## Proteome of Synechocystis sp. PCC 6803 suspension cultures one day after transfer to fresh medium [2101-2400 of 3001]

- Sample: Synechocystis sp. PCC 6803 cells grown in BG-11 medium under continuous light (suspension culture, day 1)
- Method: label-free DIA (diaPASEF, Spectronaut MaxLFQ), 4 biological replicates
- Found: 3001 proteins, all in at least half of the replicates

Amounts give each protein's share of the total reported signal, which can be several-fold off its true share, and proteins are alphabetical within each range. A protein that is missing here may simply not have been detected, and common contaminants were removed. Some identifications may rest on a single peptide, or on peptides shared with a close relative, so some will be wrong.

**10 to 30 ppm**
gene,protein_id,protein_name
aat,P73571,Leucyl/phenylalanyl-tRNA--protein transferase
arsA,P73808,Arsenical resistance operon repressor
arsH,P74312,NADPH-dependent quinone reductase ArsH
bioF,P74770,Putative 8-amino-7-oxononanoate synthase
cad,P72774,Lysine decarboxylase
cbiE,Q55879,tRNA (guanine(46)-N(7))-methyltransferase
chlL,P28373,Light-independent protochlorophyllide reductase iron-sulfur ATP-binding protein
cmpR,Q55459,HTH-type transcriptional activator CmpR
coaD,Q55435,Phosphopantetheine adenylyltransferase
coaX,P74045,Type III pantothenate kinase
cobQ,Q55860,Cobyric acid synthase
cobU,Q55685,Adenosylcobinamide kinase
codA,P73487,Cytosine deaminase
cph1,Q55168,Phytochrome-like protein Cph1
ctaE,P73908,Oxidase aa(3) subunit 3
desA,P20388,sn-1 oleoyl-lipid 12-desaturase
dnaG,P74143,DNA primase
dnaJ,P72803,DnaJ protein
ETR1,P73363,histidine kinase
gdmH,P73270,Guanidine hydrolase
ggtB,Q55471,Osmoprotective compounds-binding protein GgtB
ggtD,Q55473,Osmoprotective compounds uptake permease protein GgtD
glpK,P74260,Glycerol kinase
hisB,P48054,Imidazoleglycerol-phosphate dehydratase
hitB,Q55534,Iron utilization protein
hypA,P74263,Hydrogenase maturation factor HypA
hypC,P74095,Hydrogenase maturation factor HypC
hypD,P72620,Hydrogenase isoenzymes formation protein HypD
lgt,P72846,Phosphatidylglycerol--prolipoprotein diacylglyceryl transferase
lipA2,P73572,Lipoyl synthase 2
mbpA,P73682,Site-specific DNA-methyltransferase (adenine-specific)
menA,P73962,"2-carboxy-1,4-naphthoquinone phytyltransferase"
merR,Q55938,Mercuric resistance operon regulatory protein precorrin isomerase
mraY,Q55986,Phospho-N-acetylmuramoyl-pentapeptide-transferase
murJ,Q55179,Probable lipid II flippase MurJ
norB,P74677,Cytochrome b subunit of nitric oxide reductase
ntpJ,P73949,Na+-ATPase subunit J
pbp,P74200,Penicillin-binding protein 4
phoU,P72686,Phosphate-specific transport system accessory protein PhoU homolog
pleD,P73011,PleD
plqA,Q55500,4-hydroxybenzoate solanesyltransferase
psb34,P74067,Photosystem II assembly protein Psb34
psbL,Q55354,Photosystem II reaction center protein L
psr,P73567,Regulation of penicillin binding protein 5 production
radA,P74391,DNA repair protein RadA
recO,Q55569,DNA repair protein RecO
recQ,P73421,ATP-dependent DNA helicase RecQ
ribF,P73651,Bifunctional riboflavin kinase/FMN adenylyltransferase
rnc1,P74368,Ribonuclease 3 1
rpoD,Q55525,RNA polymerase sigma factor
rpoF,P74595,RNA polymerase sigma-37
rsfS,P73658,Ribosomal silencing factor RsfS
rsmE,P72667,Ribosomal RNA small subunit methyltransferase E
sbcC,P73012,Nuclease SbcCD subunit C
sll0055,Q55159,Processing protease
sll0095,Q55884,Uncharacterized protein sll0095
sll0160,Q55570,Sll0160 protein
sll0198,Q55699,Sll0198 protein
sll0243,P73895,Sll0243 protein
sll0269,P74398,Sll0269 protein
sll0294,Q55546,Sll0294 protein
sll0296,Q55539,Unidentified open reading frame
sll0298,Q55537,Sll0298 protein
sll0309,Q55656,Sll0309 protein
sll0354,P74437,Sll0354 protein
sll0360,P74425,Sll0360 protein
sll0361,P74424,Sll0361 protein
sll0369,Q55757,Sll0369 protein
sll0424,P74381,Sll0424 protein
sll0449,P74679,Sll0449 protein
sll0451,P74676,UPF0039 protein sll0451
sll0471,Q55846,Sll0471 protein
sll0478,Q55833,Sll0478 protein
sll0482,Q55826,Sll0482 protein
sll0508,Q55479,Sll0508 protein
sll0514,Q55470,Uncharacterized protein sll0514
sll0528,Q55518,Putative zinc metalloprotease sll0528
sll0544,Q55399,DNA polymerase III subunit delta
sll0555,P53581,Methionine aminopeptidase C
sll0590,Q55859,Sll0590 protein
sll0595,Q55853,Sll0595 protein
sll0685,Q55194,Sll0685 protein
sll0691,Q55188,Sll0691 protein
sll0710,P72664,Sll0710 protein
sll0727,P74642,Sll0727 protein
sll0729,P74637,site-specific DNA-methyltransferase (adenine-specific)
sll0742,Q55991,Sll0742 protein
sll0761,Q55617,Sll0761 protein
sll0766,P52601,UPF0758 protein sll0766
sll0777,Q55957,Sll0777 protein
sll0803,P74065,Sll0803 protein
sll0814,P74043,Sll0814 protein
sll0825,Q55428,CC-adding tRNA nucleotidyltransferase
sll0829,Q55423,Uncharacterized methyltransferase sll0829
sll0863,P73583,Sll0863 protein
sll0867,P73573,Sll0867 protein
sll0871,P73568,Sll0871 protein
sll0905,P74331,Nucleoside triphosphate pyrophosphatase
sll0910,P74321,Sll0910 protein
sll0913,P74316,Sll0913 protein
sll0939,P72858,Sll0939 protein
sll0943,P72853,Sll0943 protein
sll0980,P73154,Sll0980 protein
sll1001,P73030,ABC transporter
sll1003,P73025,histidine kinase
sll1022,P72928,Sll1022 protein
sll1037,P72750,Sll1037 protein
sll1052,P72651,Probable membrane transporter protein
sll1061,P72636,Sll1061 protein
sll1063,P72633,Sll1063 protein
sll1081,P73266,Integral membrane components of other binding-protein-dependent transport system
sll1092,P74243,Sll1092 protein
sll1102,P74225,Sll1102 protein
sll1121,P73339,DNA 3'-5' helicase
sll1131,P73486,Sll1131 protein
sll1132,P73485,Sll1132 protein
sll1159,P73776,thioredoxin-dependent peroxiredoxin
sll1160,P73775,Sll1160 protein
sll1162,P73773,Sll1162 protein
sll1203,P72597,Sll1203 protein
sll1251,P74084,Sll1251 protein
sll1307,P73596,Sll1307 protein
sll1318,P72733,Sll1318 protein
sll1330,P74541,OmpR subfamily
sll1352,P73520,Sll1352 protein
sll1374,P74168,Uncharacterized symporter sll1374
sll1378,P74164,Sll1378 protein
sll1439,P74213,Sll1439 protein
sll1475,P74622,histidine kinase
sll1482,P74616,Sll1482 protein
sll1503,P72998,Sll1503 protein
sll1562,P74274,Sll1562 protein
sll1586,P73871,Sll1586 protein
sll1590,P73865,histidine kinase
sll1632,P73457,Sll1632 protein
sll1643,P73038,5-formyltetrahydrofolate cyclo-ligase
sll1675,P72786,Sll1675 protein
sll1686,P72766,Sll1686 protein
sll1708,P73686,NarL subfamily
sll1714,P73416,Sll1714 protein
sll1755,P73659,Sll1755 protein
sll1773,P73623,"Putative quercetin 2,3-dioxygenase sll1773"
sll1834,P73112,Sll1834 protein
sll1885,P74119,Sll1885 protein
sll1897,P74098,Sll1897 protein
sll1921,P73240,Sll1921 protein
sll1934,P73095,Sll1934 protein
sll1942,P73076,Sll1942 protein
sll1951,P73817,S-layer protein
sll1995,P73996,Sll1995 protein
sll2008,P73670,Processing protease
sll5035,Q6ZEU5,ArsR family transcriptional regulatory protein
sll5052,Q6ZES8,Sll5052 protein
sll5060,Q6ZES0,Circadian input-output histidine kinase CikA
sll5076,Q6ZEQ4,Sll5076 protein
sll5122,Q6ZEK8,Sll5122 protein
sll7031,Q6ZEG7,Sll7031 protein
sll7065,Q6ZED3,CRISPR type III-associated protein domain-containing protein
sll7066,Q6ZED2,CRISPR type III-associated protein domain-containing protein
sll7070,Q6ZEC8,Holin
sll7077,Q6ZEC1,Sll7077 protein
sll8027,Q6ZE65,Sll8027 protein
slr0014,Q57208,Uncharacterized protein slr0014
slr0081,Q55802,Sensory transduction protein RegX3
slr0091,Q55811,Aldehyde dehydrogenase
slr0104,P54371,Uncharacterized protein slr0104
slr0108,Q55881,Slr0108 protein
slr0109,Q55882,Slr0109 protein
slr0143,P74442,Uncharacterized WD repeat-containing protein slr0143
slr0152,P74451,Serine/threonine protein kinase
slr0199,P54004,Putative glutamine amidotransferase slr0199
slr0210,Q55783,histidine kinase
slr0270,P73889,Uncharacterized protein slr0270
slr0294,P74417,Slr0294 protein
slr0302,Q55906,Slr0302 protein
slr0309,Q55914,Uncharacterized methyltransferase slr0309
slr0328,Q55535,Putative low molecular weight protein-tyrosine-phosphatase slr0328
slr0334,Q55542,Slr0334 protein
slr0356,Q55651,Slr0356 protein
slr0358,Q55654,Slr0358 protein
slr0373,Q55588,Slr0373 protein
slr0383,Q55597,Slr0383 protein
slr0388,Q55603,Slr0388 protein
slr0418,Q55739,Slr0418 protein
slr0487,Q55178,Slr0487 protein
slr0505,Q55824,Slr0505 protein
slr0556,P52056,Pyridoxal phosphate homeostasis protein
slr0590,P74728,Slr0590 protein
slr0598,P74744,Slr0598 protein
slr0615,Q55856,ABC transporter
slr0643,Q55722,Slr0643 protein
slr0656,P74568,Slr0656 protein
slr0681,P72945,Slr0681 protein
slr0734,P72682,Slr0734 protein
slr0784,Q55632,Slr0784 protein
slr0786,P53580,Methionine aminopeptidase B
slr0810,P74037,Slr0810 protein
slr0822,P74062,Cation-transporting ATPase E1-E2 ATPase
slr0845,Q55430,Slr0845 protein
slr0852,P73740,Slr0852 protein
slr0867,P73763,Slr0867 protein
slr0885,P73570,Slr0885 protein
slr0887,P73575,Slr0887 protein
slr0890,P73579,Slr0890 protein
slr0897,Q55365,Endoglucanase
slr0981,P72883,Slr0981 protein
slr1019,P73125,Uncharacterized isomerase slr1019
slr1045,P73009,Probable ABC transporter permease protein slr1045
slr1081,P72918,Slr1081 protein
slr1095,P72739,Slr1095 protein
slr1127,P72654,Slr1127 protein
slr1142,P73271,Slr1142 protein
slr1203,P73353,Slr1203 protein
slr1210,P73361,Slr1210 protein
slr1213,P73364,AraC subfamily
slr1253,P73794,Slr1253 protein
slr1298,P72831,Uncharacterized protein slr1298
slr1303,P72841,Slr1303 protein
slr1306,P72844,Slr1306 protein
slr1343,P74080,Slr1343 protein
slr1417,P72731,Uncharacterized protein slr1417
slr1421,P74525,Slr1421 protein
slr1425,P74530,Slr1425 protein
slr1436,P73502,Slr1436 protein
slr1449,P73522,Slr1449 protein
slr1478,P74166,Slr1478 protein
slr1494,P72613,ABC transporter
slr1543,P73427,DNA-damage-inducible protein
slr1562,P74593,Probable glutaredoxin slr1562
slr1634,P74350,Slr1634 protein
slr1636,P74353,Slr1636 protein
slr1638,P74354,Slr1638 protein
slr1647,P74369,UPF0014 membrane protein slr1647
slr1674,P74262,Slr1674 protein
slr1704,P73207,Slr1704 protein
slr1811,P73696,Slr1811 protein
slr1813,P73698,Slr1813 protein
slr1820,P73712,Slr1820 protein
slr1840,P73408,Uncharacterized protein slr1840
slr1869,P73621,Slr1869 protein
slr1888,P73661,Slr1888 protein
slr1895,P73323,Slr1895 protein
slr1901,P73329,ABC transporter
slr1906,P73101,Slr1906 protein
slr1907,P73102,Slr1907 protein
slr1911,P73106,Slr1911 protein
slr1913,P73109,Slr1913 protein
slr1935,P74491,Slr1935 protein
slr1943,P74505,Uncharacterized glycosyltransferase slr1943
slr2003,P73834,Slr2003 protein
slr2008,P73226,Slr2008 protein
slr2042,P73079,Uncharacterized protein slr2042
slr2098,P73926,Circadian input-output histidine kinase CikA
slr2115,P73982,Slr2115 protein
slr2118,P73985,Slr2118 protein
slr2120,P73987,Glucosyl-3-phosphoglycerate synthase
slr2121,P73988,Kynurenine formamidase
slr2126,P73993,Slr2126 protein
slr5022,Q6ZEV8,Slr5022 protein
slr5056,Q6ZES4,Slr5056 protein
slr5071,Q6ZEQ9,HTH cro/C1-type domain-containing protein
slr6001,Q6YS03,histidine kinase
slr6008,Q6YRT7,Slr6008 protein
slr6011,Q6YRT4,Slr6011 protein
slr6043,Q6YRW1,Slr6043 protein
slr6051,Q6YRV3,Slr6051 protein
slr6057,Q6YRU7,Slr6057 protein
slr7014,Q6ZEI4,CRISPR-associated protein Cas6 C-terminal domain-containing protein
slr7054,Q6ZEE4,Uncharacterized protein
slr7068,Q6ZED0,Slr7068 protein
smpB,P74355,SsrA-binding protein
spkE,P73515,Serine/threonine-protein kinase-like protein E
ssl0259,P74458,UPF0150 protein ssl0259
ssl0353,Q55772,Ssl0353 protein
ssl0511,P74803,Ssl0511 protein
ssl1263,P74809,Ssl1263 protein
ssl2559,P73171,Ferredoxin
ssl5065,Q6ZER5,Uncharacterized protein
ssl5095,Q6ZEN5,Antitoxin
ssl7038,Q6ZEG0,Ssl7038 protein
ssr0657,P74434,Ssr0657 protein
ssr0692,P74791,Ssr0692 protein
ssr0761,P58236,Uncharacterized protein ssr0761
ssr1258,P74641,UPF0150 protein ssr1258
ssr1391,P74056,Ssr1391 protein
ssr1407,P74775,Ssr1407 protein
ssr1768,P72917,Ssr1768 protein
ssr1951,P74255,Ssr1951 protein
ssr2201,P74009,Ssr2201 protein
ssr2317,P73166,Ssr2317 protein
ssr2781,P74669,Ssr2781 protein
ssr2803,P74271,Ssr2803 protein
ssr3467,P73088,Ssr3467 protein
ssr5020,Q6ZEW0,Ssr5020 protein
ssr8013,Q6ZE79,Ssr8013 protein
thiL,P72787,Thiamine-monophosphate kinase
tilS,P74192,tRNA(Ile)-lysidine synthase
ureF,P73327,Urease accessory protein UreF
uvrC,P73580,UvrABC system protein C
ycf47,P74508,Protein-export membrane protein SecG